Sult2a8 – Sulfotransferase 2A8, Mus musculus

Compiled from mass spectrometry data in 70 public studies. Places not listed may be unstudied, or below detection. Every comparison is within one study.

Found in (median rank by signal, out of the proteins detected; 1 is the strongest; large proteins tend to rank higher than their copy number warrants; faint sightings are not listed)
• hepatocytes  rank 340 of 4900 (4 studies, 83 to 3700)
• liver  rank 340 of 4800 (61 studies, middle half 210 to 610)
• kidney  rank 3800 of 11000 (1 study)
• epididymal white adipose tissue  rank 3700 of 6700 (2 studies, 3500 to 3900)
• subcutaneous adipose tissue  rank 4300 of 8700 (1 study)
• visceral adipose tissue  rank 4600 of 8700 (1 study)

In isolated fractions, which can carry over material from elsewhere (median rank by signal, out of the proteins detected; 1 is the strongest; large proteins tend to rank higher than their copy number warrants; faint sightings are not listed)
• liver, cytoplasm  rank 350 of 6600 (1 study)
• liver, post-nuclear supernatant  rank 510 of 3800 (1 study)
• liver, membranes  rank 530 of 3500 (1 study)
• liver, extracellular vesicles  rank 340 of 1400 (1 study)
• liver, nuclear extract  rank 800 of 6500 (1 study)

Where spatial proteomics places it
• cytoplasm  liver

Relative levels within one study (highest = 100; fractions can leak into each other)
• liver 100, brain 12, kidney 10
• liver 100, kidney 15, brain 13
• liver 100

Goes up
• liver of C57BL/6J mice | 4 weeks vs 1 week of age | 7.6-fold (n=10)
• cytoplasmic fraction of livers from 3-month-old C57BL/6 mice | p62 S351A knock-in vs p62 wild type, both with hepatocyte Atg7 knockout | 80-fold
• cytoplasmic fraction of livers from 3-month-old C57BL/6 mice | p62 T352A knock-in vs p62 wild type, both with hepatocyte Atg7 knockout | 79-fold

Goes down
• livers of 5-week-old HyD-LIR flox/flox mice | hepatocyte-specific HyD-LIR-Venus expression (Alb-Cre) vs HyD-LIR flox/flox control without Cre | 10-fold
• liver of C57BL/6N-background mice | Apc/Smad4 intestinal cancer cachexia vs wild-type littermates, females | 2.2-fold (n=2)
• liver of C57BL/6N-background mice | Apc/Smad4 intestinal cancer cachexia vs wild-type littermates, males | 4.7-fold (n=2)
• liver of BALB/c nude mice | SEKI melanoma xenograft cachexia vs tumour-free controls, females | 1.8-fold (n=2)
• liver of BALB/c nude mice | SEKI melanoma xenograft cachexia vs tumour-free controls, males | 3.7-fold (n=2)
• livers of adult female mice after 24 h fasting | hepatocyte Tsc1 knockout vs wild type | 1.7-fold (n=4)
• livers of adult female mice after 24 h fasting | hepatocyte Tsc1 knockout with RagA GTP vs wild type | 4.3-fold (n=4)
• liver of Ldlr-deficient mice | high-fat diet vs regular chow diet, 6 months | 2.9-fold (n=6)
• liver of mice | liver-specific Lonp1 knockout vs wild type | 84-fold (n=3)
• cytoplasmic fraction of livers from 3-month-old C57BL/6 mice | hepatocyte-specific Atg7 knockout vs control | 83-fold
• liver of mice | long-acting glucagon analogue vs vehicle, chow diet | 5.8-fold (n=4)
• liver of mice | high-fat diet vs normal chow diet | 2.7-fold (n=8)

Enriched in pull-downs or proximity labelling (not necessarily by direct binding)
• pull-downs from nucleoplasmic fractions of livers of wild-type mice vs pull-downs from pooled nucleoplasmic and nucleolar fractions of livers of wild-type mice | BMAL1 pull-down vs IgG, nucleoplasmic fraction at ZT8 | 4.2-fold (n=4)

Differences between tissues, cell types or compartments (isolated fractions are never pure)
• Mus musculus nuclear extract | kidney vs liver, ZT4 | quantified only in Liver ZT4 (n=3)
• Mus musculus nuclear extract | kidney vs liver, ZT7 | quantified only in Liver ZT7 (n=3)
• Mus musculus nuclear extract | kidney vs liver, ZT10 | quantified only in Liver ZT10 (n=3)
• hepatocytes sorted by CD73 and E-cadherin from mouse liver | lobule layer 8 vs lobule layer 1 | 2.9-fold lower (n=5)
• Mus musculus | liver vs brain | 8.3-fold higher (n=2)
• Mus musculus | liver vs brain | 7.6-fold higher (n=2)
• Mus musculus nuclear extract | lung vs liver, ZT7 | quantified only in Liver ZT7 (n=3)
• Mus musculus nuclear extract | lung vs liver, ZT10 | quantified only in Liver ZT10 (n=3)